**Dmel\CG12519 – GEO09638p1, Drosophila melanogaster [Q9VVZ6]**

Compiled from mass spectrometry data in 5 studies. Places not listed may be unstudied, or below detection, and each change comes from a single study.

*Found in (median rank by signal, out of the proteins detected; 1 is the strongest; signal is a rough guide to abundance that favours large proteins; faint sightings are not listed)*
- trachea	rank 260 of 700 (1 study)
- female reproductive tract	rank 890 of 1700 (1 study)
- head	rank 2100 of 3800 (1 study)

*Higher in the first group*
- midguts of w1118 Drosophila melanogaster animals | 0 h RPF vs -4 h RPF | 2.1x (n=4)
- midguts of w1118 Drosophila melanogaster animals | +2 h RPF vs 0 h RPF | 1.9x (n=4)

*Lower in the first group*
- whole third instar Drosophila melanogaster larvae | heterozygous dilp1 mutation vs mtDNA mutator alone | 1.9x (n=4)